# I79_021722 – Tripeptidyl-peptidase 1, Cricetulus griseus [G3IDE4]

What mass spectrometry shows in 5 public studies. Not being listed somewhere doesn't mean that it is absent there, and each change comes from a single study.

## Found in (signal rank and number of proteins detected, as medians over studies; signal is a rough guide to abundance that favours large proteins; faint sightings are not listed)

  CHO-K1 cells  no. 1800 of 4400 (3 studies, 1300 to 2200)
  CHO-K1GS cells  no. 2700 of 4700 (1 study)

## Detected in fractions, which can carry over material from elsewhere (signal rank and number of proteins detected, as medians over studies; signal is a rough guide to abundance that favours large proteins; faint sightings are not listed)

  CHO cells, subcellular fractions pooled  no. 680 of 4600 (1 study)

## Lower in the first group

  stationary phase (168 h) vs exponential growth phase (96 h), in non-antibody-producing CHO-K1GS cells grown in shake-flask culture: 1.7x (n=4)

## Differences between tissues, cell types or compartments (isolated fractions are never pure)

  small extracellular vesicles vs microvesicles, late death phase, in Cricetulus griseus CHO-K1 cells: quantified only in EV late death (n=2)